# SLC7A4 (Cationic amino acid transporter 4), Homo sapiens [O43246]

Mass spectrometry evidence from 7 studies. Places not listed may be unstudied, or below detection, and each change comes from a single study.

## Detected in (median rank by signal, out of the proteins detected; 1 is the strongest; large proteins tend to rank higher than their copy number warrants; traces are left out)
• ACH-3P cells  #660 of 2600 (1 study)
• BeWo b30 cells  #2500 of 4000 (1 study)
• intestinal organoid monolayers  #3500 of 6300 (1 study)
• intestinal organoid monolayers (Homo sapiens with microbial community)  #3500 of 6300 (1 study)
• WaGa cells (Homo sapiens with Merkel cell polyomavirus)  #2800 of 4200 (1 study)
• COR-L24 cells  #5400 of 8500 (1 study)

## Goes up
• embryoid bodies differentiated from human HS980 embryonic stem cells vs human HS980 embryonic stem cells; embryoid body differentiation vs undifferentiated stem cells: 2.6-fold (n=3)
• human WaGa Merkel cell carcinoma cells; TA shRNA knockdown vs wild type (10 days): 1.9-fold (n=3)

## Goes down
• primary human myotubes differentiated in culture from skeletal muscle myoblasts in serum-free medium; IGF1 supplementation vs none, day 9 of differentiation: 2.3-fold (n=4)
• primary human myotubes differentiated in culture from skeletal muscle myoblasts in serum-free medium; day 10 vs day 1 of differentiation, with IGF1: 5.3-fold (n=4)